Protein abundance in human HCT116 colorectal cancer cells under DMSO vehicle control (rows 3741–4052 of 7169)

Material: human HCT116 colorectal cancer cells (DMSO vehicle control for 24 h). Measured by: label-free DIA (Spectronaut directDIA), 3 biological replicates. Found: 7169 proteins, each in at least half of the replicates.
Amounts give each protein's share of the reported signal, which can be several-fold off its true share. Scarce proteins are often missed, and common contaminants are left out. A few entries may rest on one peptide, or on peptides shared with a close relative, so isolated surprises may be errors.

| symbol | protein id | protein | share (ppm) | found in |
| --- | --- | --- | --- | --- |
| CHAMP1 | Q96JM3 | Chromosome alignment-maintaining phosphoprotein 1 | 29 | 3/3 |
| AP1S3 | Q96PC3 | AP-1 complex subunit sigma-3 | 29 | 3/3 |
| TAOK1 | Q7L7X3 | Serine/threonine-protein kinase TAO1 | 29 | 3/3 |
| ASH2L | Q9UBL3 | Set1/Ash2 histone methyltransferase complex subunit ASH2 | 29 | 3/3 |
| MTMR1 | Q13613 | Phosphatidylinositol-3-phosphate phosphatase MTMR1 | 29 | 3/3 |
| UBQLN4 | Q9NRR5 | Ubiquilin-4 | 29 | 3/3 |
| PGAM2 | P15259 | Phosphoglycerate mutase 2 | 29 | 3/3 |
| CREB1 | P16220 | Cyclic AMP-responsive element-binding protein 1 | 29 | 3/3 |
| TBCE | Q15813 | Tubulin-specific chaperone E | 29 | 3/3 |
| EXOG | Q9Y2C4 | Nuclease EXOG, mitochondrial | 29 | 3/3 |
| KLHL8 | Q9P2G9 | Kelch-like protein 8 | 29 | 3/3 |
| SMYD5 | Q6GMV2 | Protein-lysine N-trimethyltransferase SMYD5 | 29 | 3/3 |
| EMC8 | O43402 | ER membrane protein complex subunit 8 | 29 | 3/3 |
| ENAH | Q8N8S7 | Protein enabled homolog | 29 | 3/3 |
| SMNDC1 | O75940 | Survival of motor neuron-related-splicing factor 30 | 29 | 3/3 |
| SLC4A2 | P04920 | Anion exchange protein 2 | 29 | 3/3 |
| RAD18 | Q9NS91 | E3 ubiquitin-protein ligase RAD18 | 29 | 3/3 |
| TACSTD2 | P09758 | Tumor-associated calcium signal transducer 2 | 29 | 3/3 |
| PANX1 | Q96RD7 | Pannexin-1 | 29 | 3/3 |
| NDUFAF1 | Q9Y375 | Complex I intermediate-associated protein 30, mitochondrial | 29 | 3/3 |
| UGT8 | Q16880 | 2-hydroxyacylsphingosine 1-beta-galactosyltransferase | 29 | 3/3 |
| OCIAD2 | Q56VL3 | OCIA domain-containing protein 2 | 29 | 3/3 |
| VPS37B | Q9H9H4 | Vacuolar protein sorting-associated protein 37B | 29 | 3/3 |
| MCFD2 | Q8NI22 | Multiple coagulation factor deficiency protein 2 | 29 | 3/3 |
| COA3 | Q9Y2R0 | Cytochrome c oxidase assembly factor 3 homolog, mitochondrial | 29 | 3/3 |
| COMMD3-BMI1 | R4GMX3 | COMMD3-BMI1 readthrough | 29 | 3/3 |
| PAXBP1 | Q9Y5B6 | PAX3- and PAX7-binding protein 1 | 29 | 3/3 |
| SLC27A3 | Q5K4L6 | Long-chain fatty acid transport protein 3 | 29 | 3/3 |
| TVP23C/TVP23B | Q96ET8 | Golgi apparatus membrane protein TVP23 homolog C | 29 | 3/3 |
| FAM210A | Q96ND0 | Protein FAM210A | 29 | 3/3 |
| COG8 | Q96MW5 | Conserved oligomeric Golgi complex subunit 8 | 29 | 3/3 |
| RBM42 | Q9BTD8 | RNA-binding protein 42 | 29 | 3/3 |
| MARS2 | Q96GW9 | Methionine--tRNA ligase, mitochondrial | 29 | 3/3 |
| PTMS | P20962 | Parathymosin | 29 | 3/3 |
| POLR3B | Q9NW08 | DNA-directed RNA polymerase III subunit RPC2 | 29 | 3/3 |
| PTPMT1 | Q8WUK0 | Phosphatidylglycerophosphatase and protein-tyrosine phosphatase 1 | 29 | 3/3 |
| MT-CYB | P00156 | Cytochrome b | 29 | 3/3 |
| RTF1 | Q92541 | RNA polymerase-associated protein RTF1 homolog | 28 | 3/3 |
| SIRT3 | Q9NTG7 | NAD-dependent protein deacetylase sirtuin-3, mitochondrial | 28 | 3/3 |
| CDC16 | Q13042 | Cell division cycle protein 16 homolog | 28 | 3/3 |
| SNAPC4 | Q5SXM2 | snRNA-activating protein complex subunit 4 | 28 | 3/3 |
| ATXN2 | A0A2R8Y7E6 | Ataxin-2 | 28 | 3/3 |
| NT5C3B | Q969T7 | 7-methylguanosine phosphate-specific 5'-nucleotidase | 28 | 3/3 |
| TMEM184C | Q9NVA4 | Transmembrane protein 184C | 28 | 3/3 |
| PTPRF | P10586 | Receptor-type tyrosine-protein phosphatase F | 28 | 3/3 |
| RAD54B | Q9Y620 | DNA repair and recombination protein RAD54B | 28 | 3/3 |
| DUSP12 | Q9UNI6 | Dual specificity protein phosphatase 12 | 28 | 3/3 |
| FMC1 | Q96HJ9 | Protein FMC1 homolog | 28 | 3/3 |
| GOSR2 | O14653 | Golgi SNAP receptor complex member 2 | 28 | 3/3 |
| NOSIP | Q9Y314 | Nitric oxide synthase-interacting protein | 28 | 3/3 |
| GEMIN7 | Q9H840 | Gem-associated protein 7 | 28 | 3/3 |
| ARHGAP8 | P85298 | Rho GTPase-activating protein 8 | 28 | 3/3 |
| VPS39 | Q96JC1 | Vam6/Vps39-like protein | 28 | 3/3 |
| SPC24 | K7EJH0 | Kinetochore protein Spc24 | 28 | 3/3 |
| NME7 | Q9Y5B8 | Nucleoside diphosphate kinase homolog 7 | 28 | 3/3 |
| CELSR2 | Q9HCU4 | Cadherin EGF LAG seven-pass G-type receptor 2 | 28 | 3/3 |
| PRKACA | P17612 | cAMP-dependent protein kinase catalytic subunit alpha | 28 | 3/3 |
| MTHFS | P49914 | 5-formyltetrahydrofolate cyclo-ligase | 28 | 3/3 |
| AHR | P35869 | Aryl hydrocarbon receptor | 28 | 3/3 |
| UNC119 | Q13432 | Protein unc-119 homolog A | 28 | 3/3 |
| MID1 | O15344 | E3 ubiquitin-protein ligase Midline-1 | 28 | 3/3 |
| NSL1 | Q96IY1 | Kinetochore-associated protein NSL1 homolog | 28 | 3/3 |
| MARK3 | P27448 | MAP/microtubule affinity-regulating kinase 3 | 28 | 3/3 |
| QRSL1 | Q9H0R6 | Glutamyl-tRNA(Gln) amidotransferase subunit A, mitochondrial | 28 | 3/3 |
| FAHD2A | Q96GK7 | Oxaloacetate tautomerase FAHD2A, mitochondrial | 28 | 3/3 |
| SNX8 | Q9Y5X2 | Sorting nexin-8 | 28 | 3/3 |
| PPHLN1 | Q8NEY8 | Periphilin-1 | 28 | 3/3 |
| TMEM14C | Q9P0S9 | Transmembrane protein 14C | 28 | 3/3 |
| CNRIP1 | Q96F85 | CB1 cannabinoid receptor-interacting protein 1 | 28 | 3/3 |
| DHX32 | Q7L7V1 | Putative pre-mRNA-splicing factor ATP-dependent RNA helicase DHX32 | 28 | 3/3 |
| MRPL53 | Q96EL3 | Large ribosomal subunit protein mL53 | 28 | 3/3 |
| NR2C2AP | Q86WQ0 | Nuclear receptor 2C2-associated protein | 28 | 3/3 |
| FUCA1 | P04066 | Tissue alpha-L-fucosidase | 28 | 3/3 |
| NSUN4 | Q96CB9 | 5-cytosine rRNA methyltransferase NSUN4 | 28 | 3/3 |
| POLR1G | O15446 | DNA-directed RNA polymerase I subunit RPA34 | 28 | 3/3 |
| VPS26B | Q4G0F5 | Vacuolar protein sorting-associated protein 26B | 28 | 3/3 |
| GUK1 | Q16774 | Guanylate kinase | 28 | 3/3 |
| PRC1 | O43663 | Protein regulator of cytokinesis 1 | 28 | 3/3 |
| GDPD1 | Q8N9F7 | Lysophospholipase D GDPD1 | 28 | 3/3 |
| GALNT12 | Q8IXK2 | Polypeptide N-acetylgalactosaminyltransferase 12 | 28 | 3/3 |
| MTHFR | P42898 | Methylenetetrahydrofolate reductase (NADPH) | 28 | 3/3 |
| LTV1 | Q96GA3 | Protein LTV1 homolog | 28 | 3/3 |
| NEDD4L | Q96PU5 | E3 ubiquitin-protein ligase NEDD4-like | 28 | 3/3 |
| PGGT1B | P53609 | Geranylgeranyl transferase type-1 subunit beta | 28 | 3/3 |
| CARS2 | Q9HA77 | Probable cysteine--tRNA ligase, mitochondrial | 28 | 3/3 |
| ARID1B | Q8NFD5 | AT-rich interactive domain-containing protein 1B | 28 | 3/3 |
| ASF1A | Q9Y294 | Histone chaperone ASF1A | 28 | 3/3 |
| SDF4 | Q9BRK5 | 45 kDa calcium-binding protein | 28 | 3/3 |
| MRI1 | Q9BV20 | Methylthioribose-1-phosphate isomerase | 28 | 3/3 |
| SCAF4 | O95104 | SR-related and CTD-associated factor 4 | 28 | 3/3 |
| NDUFS4 | O43181 | NADH dehydrogenase [ubiquinone] iron-sulfur protein 4, mitochondrial | 28 | 3/3 |
| DUSP23 | Q9BVJ7 | Dual specificity protein phosphatase 23 | 28 | 3/3 |
| HMGN3 | Q15651 | High mobility group nucleosome-binding domain-containing protein 3 | 28 | 3/3 |
| ADO | Q96SZ5 | 2-aminoethanethiol dioxygenase | 28 | 3/3 |
| CHD8 | Q9HCK8 | Chromodomain-helicase-DNA-binding protein 8 | 28 | 3/3 |
| ATL2 | Q8NHH9 | Atlastin-2 | 28 | 3/3 |
| EHMT1 | Q9H9B1 | Histone-lysine N-methyltransferase EHMT1 | 28 | 3/3 |
| FLOT1 | O75955 | Flotillin-1 | 28 | 3/3 |
| TMEM115 | Q12893 | Transmembrane protein 115 | 28 | 3/3 |
| USP48 | Q86UV5 | Ubiquitin carboxyl-terminal hydrolase 48 | 28 | 3/3 |
| WDR83 | Q9BRX9 | WD repeat domain-containing protein 83 | 28 | 3/3 |
| SLC39A11 | Q8N1S5 | Zinc transporter ZIP11 | 28 | 3/3 |
| PEA15 | Q15121 | Astrocytic phosphoprotein PEA-15 | 28 | 3/3 |
| RSF1 | Q96T23 | Remodeling and spacing factor 1 | 28 | 3/3 |
| GNL3L | Q9NVN8 | Guanine nucleotide-binding protein-like 3-like protein | 28 | 3/3 |
| UNC93B1 | Q9H1C4 | Protein unc-93 homolog B1 | 28 | 3/3 |
| RMND1 | Q9NWS8 | Required for meiotic nuclear division protein 1 homolog | 28 | 3/3 |
| HID1 | Q8IV36 | Protein HID1 | 28 | 3/3 |
| QSER1 | A0A3B3IRW6 | Glutamine and serine-rich protein 1 | 28 | 3/3 |
| NDUFB1 | O75438 | NADH dehydrogenase [ubiquinone] 1 beta subcomplex subunit 1 | 27 | 3/3 |
| FOXK1 | P85037 | Forkhead box protein K1 | 27 | 3/3 |
| DCTD | P32321 | Deoxycytidylate deaminase | 27 | 3/3 |
| TRUB1 | Q8WWH5 | Pseudouridylate synthase TRUB1 | 27 | 3/3 |
| NAGK | Q9UJ70 | N-acetyl-D-glucosamine kinase | 27 | 3/3 |
| UBQLN2 | Q9UHD9 | Ubiquilin-2 | 27 | 3/3 |
| GGA2 | Q9UJY4 | ADP-ribosylation factor-binding protein GGA2 | 27 | 3/3 |
| ESRP2 | Q9H6T0 | Epithelial splicing regulatory protein 2 | 27 | 3/3 |
| DBR1 | Q9UK59 | Lariat debranching enzyme | 27 | 3/3 |
| EPN1 | Q9Y6I3 | Epsin-1 | 27 | 3/3 |
| CLPTM1L | Q96KA5 | Lipid scramblase CLPTM1L | 27 | 3/3 |
| TNFRSF6B | O95407 | Tumor necrosis factor receptor superfamily member 6B | 27 | 3/3 |
| EEFSEC | P57772 | Selenocysteine-specific elongation factor | 27 | 3/3 |
| OSTC | Q9NRP0 | Oligosaccharyltransferase complex subunit OSTC | 27 | 3/3 |
| GOLPH3L | Q9H4A5 | Golgi phosphoprotein 3-like | 27 | 3/3 |
| FXN | Q16595 | Frataxin, mitochondrial | 27 | 3/3 |
| LAMTOR5 | O43504 | Ragulator complex protein LAMTOR5 | 27 | 3/3 |
| CHEK1 | O14757 | Serine/threonine-protein kinase Chk1 | 27 | 3/3 |
| YAP1 | P46937 | Transcriptional coactivator YAP1 | 27 | 3/3 |
| MIA3 | Q5JRA6 | Transport and Golgi organization protein 1 homolog | 27 | 3/3 |
| CLOCK | O15516 | Circadian locomoter output cycles protein kaput | 27 | 3/3 |
| MAN2A1 | Q16706 | Alpha-mannosidase 2 | 27 | 3/3 |
| PRMT8 | Q9NR22 | Protein arginine N-methyltransferase 8 | 27 | 2/3 |
| ACOT11 | Q8WXI4 | Acyl-coenzyme A thioesterase 11 | 27 | 3/3 |
| ACTR3B | Q9P1U1 | Actin-related protein 3B | 27 | 3/3 |
| RAB3A | P20336 | Ras-related protein Rab-3A | 27 | 3/3 |
| PHF8 | Q9UPP1 | Histone lysine demethylase PHF8 | 27 | 3/3 |
| SLC25A33 | Q9BSK2 | Solute carrier family 25 member 33 | 27 | 3/3 |
| TIMM17A | Q99595 | Mitochondrial import inner membrane translocase subunit Tim17-A | 27 | 3/3 |
| PIK3C3 | Q8NEB9 | Phosphatidylinositol 3-kinase catalytic subunit type 3 | 27 | 3/3 |
| NDUFS6 | O75380 | NADH dehydrogenase [ubiquinone] iron-sulfur protein 6, mitochondrial | 27 | 3/3 |
| HAUS4 | Q9H6D7 | HAUS augmin-like complex subunit 4 | 27 | 3/3 |
| ELP5 | Q8TE02 | Elongator complex protein 5 | 27 | 3/3 |
| HEXA | P06865 | Beta-hexosaminidase subunit alpha | 27 | 3/3 |
| CMTR1 | Q8N1G2 | Cap-specific mRNA (nucleoside-2'-O-)-methyltransferase 1 | 27 | 3/3 |
| CXXC5 | Q7LFL8 | CXXC-type zinc finger protein 5 | 27 | 3/3 |
| NF2 | P35240 | Merlin | 27 | 3/3 |
| CDK5RAP1 | Q96SZ6 | Mitochondrial tRNA methylthiotransferase CDK5RAP1 | 27 | 3/3 |
| COG2 | Q14746 | Conserved oligomeric Golgi complex subunit 2 | 27 | 3/3 |
| BCS1L | Q9Y276 | Mitochondrial chaperone BCS1 | 27 | 3/3 |
| IFT88 | Q13099 | Intraflagellar transport protein 88 homolog | 27 | 3/3 |
| GLE1 | Q53GS7 | mRNA export factor GLE1 | 27 | 3/3 |
| FOCAD | Q5VW36 | Focadhesin | 27 | 3/3 |
| KIAA1257 | A0A2R8YFM9 | Cilia and flagella associated protein 92 (putative) | 27 | 3/3 |
| RP2 | O75695 | Protein XRP2 | 27 | 3/3 |
| NAA20 | P61599 | N-alpha-acetyltransferase 20 | 27 | 3/3 |
| SYNRG | Q9UMZ2 | Synergin gamma | 27 | 3/3 |
| SLTM | Q9NWH9 | SAFB-like transcription modulator | 27 | 3/3 |
| GPR107 | Q5VW38 | Protein GPR107 | 27 | 3/3 |
| NAA16 | Q6N069 | N-alpha-acetyltransferase 16, NatA auxiliary subunit | 27 | 3/3 |
| FHIP1B | Q8N612 | FHF complex subunit HOOK-interacting protein 1B | 27 | 3/3 |
| FLOT2 | Q14254 | Flotillin-2 | 27 | 3/3 |
| MECR | Q9BV79 | Enoyl-[acyl-carrier-protein] reductase, mitochondrial | 27 | 3/3 |
| CAST | P20810 | Calpastatin | 27 | 3/3 |
| GTF2H4 | Q92759 | General transcription factor IIH subunit 4 | 27 | 3/3 |
| CDC20 | Q12834 | Cell division cycle protein 20 homolog | 27 | 3/3 |
| UQCR11 | O14957 | Cytochrome b-c1 complex subunit 10 | 27 | 3/3 |
| VPS53 | Q5VIR6 | Vacuolar protein sorting-associated protein 53 homolog | 27 | 3/3 |
| EEF1AKMT2 | Q5JPI9 | EEF1A lysine methyltransferase 2 | 27 | 3/3 |
| MED18 | Q9BUE0 | Mediator of RNA polymerase II transcription subunit 18 | 27 | 3/3 |
| CPTP | Q5TA50 | Ceramide-1-phosphate transfer protein | 27 | 3/3 |
| MPDU1 | O75352 | Mannose-P-dolichol utilization defect 1 protein | 27 | 3/3 |
| LDAF1 | Q96B96 | Lipid droplet assembly factor 1 | 27 | 3/3 |
| FASTKD5 | Q7L8L6 | FAST kinase domain-containing protein 5, mitochondrial | 27 | 3/3 |
| LPCAT4 | Q643R3 | Lysophospholipid acyltransferase LPCAT4 | 27 | 3/3 |
| HEATR5B | Q9P2D3 | HEAT repeat-containing protein 5B | 27 | 3/3 |
| ZC3H18 | Q86VM9 | Zinc finger CCCH domain-containing protein 18 | 27 | 3/3 |
| CTDSPL2 | Q05D32 | CTD small phosphatase-like protein 2 | 27 | 3/3 |
| TMEM87A | Q8NBN3 | Transmembrane protein 87A | 26 | 3/3 |
| HDAC4 | P56524 | Histone deacetylase 4 | 26 | 3/3 |
| NECAP2 | Q9NVZ3 | Adaptin ear-binding coat-associated protein 2 | 26 | 3/3 |
| TRAM1 | Q15629 | Translocating chain-associated membrane protein 1 | 26 | 3/3 |
| KATNA1 | O75449 | Katanin p60 ATPase-containing subunit A1 | 26 | 3/3 |
| PTP4A1 | Q93096 | Protein tyrosine phosphatase type IVA 1 | 26 | 3/3 |
| COQ8A | Q8NI60 | Atypical kinase COQ8A, mitochondrial | 26 | 3/3 |
| CD320 | Q9NPF0 | CD320 antigen | 26 | 3/3 |
| STBD1 | O95210 | Starch-binding domain-containing protein 1 | 26 | 3/3 |
| ZC3HC1 | Q86WB0 | Zinc finger C3HC-type protein 1 | 26 | 3/3 |
| UHRF2 | Q96PU4 | E3 ubiquitin-protein ligase UHRF2 | 26 | 3/3 |
| NAT14 | Q8WUY8 | Probable N-acetyltransferase 14 | 26 | 3/3 |
| DYNLL1 | P63167 | Dynein light chain 1, cytoplasmic | 26 | 3/3 |
| GNPDA2 | Q8TDQ7 | Glucosamine-6-phosphate deaminase 2 | 26 | 3/3 |
| CSRP2 | Q16527 | Cysteine and glycine-rich protein 2 | 26 | 3/3 |
| SLC44A2 | Q8IWA5 | Choline transporter-like protein 2 | 26 | 3/3 |
| BCL10 | O95999 | B-cell lymphoma/leukemia 10 | 26 | 3/3 |
| SLC25A15 | Q9Y619 | Mitochondrial ornithine transporter 1 | 26 | 3/3 |
| STXBP3 | O00186 | Syntaxin-binding protein 3 | 26 | 3/3 |
| TSC22D1 | Q15714 | TSC22 domain family protein 1 | 26 | 3/3 |
| MOB2 | Q70IA6 | MOB kinase activator 2 | 26 | 3/3 |
| UQCRB | P14927 | Cytochrome b-c1 complex subunit 7 | 26 | 3/3 |
| KIF3A | Q9Y496 | Kinesin-like protein KIF3A | 26 | 3/3 |
| SLC44A1 | Q8WWI5 | Choline transporter-like protein 1 | 26 | 3/3 |
| TGM2 | P21980 | Protein-glutamine gamma-glutamyltransferase 2 | 26 | 3/3 |
| RCE1 | Q9Y256 | CAAX prenyl protease 2 | 26 | 3/3 |
| ECD | O95905 | Protein ecdysoneless homolog | 26 | 3/3 |
| CHD1L | Q86WJ1 | Chromodomain-helicase-DNA-binding protein 1-like | 26 | 3/3 |
| ACBD5 | Q5T8D3 | Acyl-CoA-binding domain-containing protein 5 | 26 | 3/3 |
| LPP | Q93052 | Lipoma-preferred partner | 26 | 3/3 |
| CTSL | P07711 | Procathepsin L | 26 | 2/3 |
| STX18 | Q9P2W9 | Syntaxin-18 | 26 | 3/3 |
| IRAK1 | P51617 | Interleukin-1 receptor-associated kinase 1 | 26 | 3/3 |
| RAB6B | Q9NRW1 | Ras-related protein Rab-6B | 26 | 3/3 |
| AMFR | Q9UKV5 | E3 ubiquitin-protein ligase AMFR | 26 | 3/3 |
| DERL2 | Q9GZP9 | Derlin-2 | 26 | 3/3 |
| CHD1 | O14646 | Chromodomain-helicase-DNA-binding protein 1 | 26 | 3/3 |
| EDC3 | Q96F86 | Enhancer of mRNA-decapping protein 3 | 26 | 3/3 |
| FBXL8 | Q96CD0 | F-box/LRR-repeat protein 8 | 26 | 3/3 |
| MLF2 | Q15773 | Myeloid leukemia factor 2 | 26 | 3/3 |
| SIAE | Q9HAT2 | Sialate O-acetylesterase | 26 | 3/3 |
| PYGO2 | Q9BRQ0 | Pygopus homolog 2 | 26 | 3/3 |
| OGFOD1 | Q8N543 | Prolyl 3-hydroxylase OGFOD1 | 26 | 3/3 |
| MAPK8 | P45983 | Mitogen-activated protein kinase 8 | 26 | 3/3 |
| APOBEC3C | Q9NRW3 | DNA dC->dU-editing enzyme APOBEC-3C | 26 | 3/3 |
| RAB9A | P51151 | Ras-related protein Rab-9A | 26 | 3/3 |
| CLIP1 | P30622 | CAP-Gly domain-containing linker protein 1 | 26 | 3/3 |
| AGPAT1 | Q99943 | 1-acyl-sn-glycerol-3-phosphate acyltransferase alpha | 26 | 3/3 |
| MPC2 | O95563 | Mitochondrial pyruvate carrier 2 | 26 | 3/3 |
| SLK | Q9H2G2 | STE20-like serine/threonine-protein kinase | 26 | 3/3 |
| TMEM179B | Q7Z7N9 | Transmembrane protein 179B | 26 | 3/3 |
| CDC45 | O75419 | Cell division control protein 45 homolog | 26 | 3/3 |
| GOLT1B | Q9Y3E0 | Vesicle transport protein GOT1B | 26 | 3/3 |
| PHKA1 | P46020 | Phosphorylase b kinase regulatory subunit alpha, skeletal muscle isoform | 26 | 3/3 |
| ELOVL1 | Q9BW60 | Very long chain fatty acid elongase 1 | 26 | 3/3 |
| SMARCAL1 | Q9NZC9 | SWI/SNF-related matrix-associated actin-dependent regulator of chromatin subfamily A-like protein 1 | 26 | 3/3 |
| REEP4 | Q9H6H4 | Receptor expression-enhancing protein 4 | 26 | 3/3 |
| RNF2 | Q99496 | E3 ubiquitin-protein ligase RING2 | 26 | 3/3 |
| ZDHHC13 | Q8IUH4 | Palmitoyltransferase ZDHHC13 | 26 | 3/3 |
| TRIM11 | Q96F44 | E3 ubiquitin-protein ligase TRIM11 | 26 | 3/3 |
| PRCC | Q92733 | Proline-rich protein PRCC | 26 | 3/3 |
| MED23 | Q9ULK4 | Mediator of RNA polymerase II transcription subunit 23 | 26 | 3/3 |
| TMEM245 | Q9H330 | Transmembrane protein 245 | 26 | 3/3 |
| TOR4A | Q9NXH8 | Torsin-4A | 26 | 3/3 |
| PQBP1 | O60828 | Polyglutamine-binding protein 1 | 26 | 3/3 |
| SLC31A1 | O15431 | High affinity copper uptake protein 1 | 26 | 3/3 |
| POLB | P06746 | DNA polymerase beta | 26 | 3/3 |
| PIGT | Q969N2 | GPI-anchor transamidase component PIGT | 26 | 3/3 |
| WDR41 | Q9HAD4 | WD repeat-containing protein 41 | 26 | 3/3 |
| VPS13A | Q96RL7 | Intermembrane lipid transfer protein VPS13A | 26 | 3/3 |
| RNASEH2A | O75792 | Ribonuclease H2 subunit A | 26 | 3/3 |
| GLUL | P15104 | Glutamine synthetase | 25 | 3/3 |
| ACSL1 | P33121 | Long-chain-fatty-acid--CoA ligase 1 | 25 | 3/3 |
| TWSG1 | Q9GZX9 | Twisted gastrulation protein homolog 1 | 25 | 3/3 |
| PLBD2 | Q8NHP8 | Putative phospholipase B-like 2 | 25 | 3/3 |
| PPFIA1 | Q13136 | Liprin-alpha-1 | 25 | 3/3 |
| SNIP1 | Q8TAD8 | Smad nuclear-interacting protein 1 | 25 | 3/3 |
| TRIM65 | Q6PJ69 | E3 ubiquitin-protein ligase TRIM65 | 25 | 3/3 |
| SMIM10L1 | P0DMW3 | Small integral membrane protein 10-like protein 1 | 25 | 3/3 |
| C12orf57 | Q99622 | Protein C10 | 25 | 3/3 |
| CD58 | P19256 | Lymphocyte function-associated antigen 3 | 25 | 3/3 |
| CSTF2T | Q9H0L4 | Cleavage stimulation factor subunit 2 tau variant | 25 | 3/3 |
| HACL1 | Q9UJ83 | 2-hydroxyacyl-CoA lyase 1 | 25 | 3/3 |
| KRTCAP2 | Q8N6L1 | Dolichyl-diphosphooligosaccharide--protein glycosyltransferase subunit KCP2 | 25 | 3/3 |
| RIPOR1 | Q6ZS17 | Rho family-interacting cell polarization regulator 1 | 25 | 3/3 |
| NDC80 | O14777 | Kinetochore protein NDC80 homolog | 25 | 3/3 |
| NOP53 | Q9NZM5 | Ribosome biogenesis protein NOP53 | 25 | 3/3 |
| TARS2 | Q9BW92 | Threonine--tRNA ligase, mitochondrial | 25 | 3/3 |
| AHNAK2 | Q8IVF2 | Protein AHNAK2 | 25 | 3/3 |
| POLD3 | Q15054 | DNA polymerase delta subunit 3 | 25 | 3/3 |
| SLC35A2 | P78381 | UDP-galactose translocator | 25 | 3/3 |
| TMEM9 | Q9P0T7 | Proton-transporting V-type ATPase complex assembly regulator TMEM9 | 25 | 3/3 |
| TOE1 | Q96GM8 | Target of EGR1 protein 1 | 25 | 3/3 |
| NMI | Q13287 | N-myc-interactor | 25 | 3/3 |
| PEAK1 | Q9H792 | Inactive tyrosine-protein kinase PEAK1 | 25 | 3/3 |
| CLK3 | P49761 | Dual specificity protein kinase CLK3 | 25 | 3/3 |
| GPAT4 | Q86UL3 | Glycerol-3-phosphate acyltransferase 4 | 25 | 3/3 |
| RRP7A | Q9Y3A4 | Ribosomal RNA-processing protein 7 homolog A | 25 | 3/3 |
| AARS2 | Q5JTZ9 | Alanine--tRNA ligase, mitochondrial | 25 | 3/3 |
| PPM1A | P35813 | Protein phosphatase 1A | 25 | 3/3 |
| NPC1 | O15118 | NPC intracellular cholesterol transporter 1 | 25 | 3/3 |
| HIRIP3 | Q9BW71 | HIRA-interacting protein 3 | 25 | 3/3 |
| ZFYVE16 | Q7Z3T8 | Zinc finger FYVE domain-containing protein 16 | 25 | 3/3 |
| SIRT5 | Q9NXA8 | NAD-dependent protein deacylase sirtuin-5, mitochondrial | 25 | 3/3 |
| RBFOX2 | O43251 | RNA binding protein fox-1 homolog 2 | 25 | 3/3 |
| EOGT | Q5NDL2 | EGF domain-specific O-linked N-acetylglucosamine transferase | 25 | 3/3 |
| POLD2 | P49005 | DNA polymerase delta subunit 2 | 25 | 3/3 |
| PIP4P1 | Q86T03 | Type 1 phosphatidylinositol 4,5-bisphosphate 4-phosphatase | 25 | 3/3 |
| PET100 | P0DJ07 | Protein PET100 homolog, mitochondrial | 25 | 3/3 |
| PDCD4 | Q53EL6 | Programmed cell death protein 4 | 25 | 3/3 |
| PTPRE | P23469 | Receptor-type tyrosine-protein phosphatase epsilon | 25 | 3/3 |
| PIGBOS1 | A0A0B4J2F0 | Protein PIGBOS1 | 25 | 3/3 |
| CD300A | Q9UGN4 | CMRF35-like molecule 8 | 25 | 2/3 |
| HS1BP3 | Q53T59 | HCLS1-binding protein 3 | 25 | 3/3 |
| MOCOS | Q96EN8 | Molybdenum cofactor sulfurase | 25 | 3/3 |
| STXBP5 | Q5T5C0 | Syntaxin-binding protein 5 | 25 | 3/3 |
| CDKN2AIPNL | Q96HQ2 | CDKN2AIP N-terminal-like protein | 25 | 3/3 |
| PCF11 | O94913 | Pre-mRNA cleavage complex 2 protein Pcf11 | 25 | 3/3 |
| MARK2 | Q7KZI7 | Serine/threonine-protein kinase MARK2 | 25 | 3/3 |
| CCNH | P51946 | Cyclin-H | 25 | 3/3 |
| DHRS1 | Q96LJ7 | Dehydrogenase/reductase SDR family member 1 | 25 | 3/3 |
| GINS4 | Q9BRT9 | DNA replication complex GINS protein SLD5 | 25 | 3/3 |
| SMG9 | Q9H0W8 | Nonsense-mediated mRNA decay factor SMG9 | 25 | 3/3 |
| CHID1 | Q9BWS9 | Chitinase domain-containing protein 1 | 25 | 3/3 |
| SCPEP1 | Q9HB40 | Retinoid-inducible serine carboxypeptidase | 25 | 3/3 |
| AAK1 | Q2M2I8 | AP2-associated protein kinase 1 | 25 | 3/3 |
| SEC11C | Q9BY50 | Signal peptidase complex catalytic subunit SEC11C | 25 | 3/3 |
| ISY1 | Q9ULR0 | Pre-mRNA-splicing factor ISY1 homolog | 25 | 3/3 |
| NUMB | P49757 | Protein numb homolog | 25 | 3/3 |
| RAB31 | Q13636 | Ras-related protein Rab-31 | 25 | 3/3 |
| RASA1 | P20936 | Ras GTPase-activating protein 1 | 25 | 3/3 |
| PTDSS2 | Q9BVG9 | Phosphatidylserine synthase 2 | 25 | 3/3 |
| PGM2L1 | Q6PCE3 | Glucose 1,6-bisphosphate synthase | 25 | 3/3 |
| DUS2 | Q9NX74 | tRNA-dihydrouridine(20) synthase [NAD(P)+]-like | 25 | 3/3 |
| FBXL18 | Q96ME1 | F-box/LRR-repeat protein 18 | 25 | 3/3 |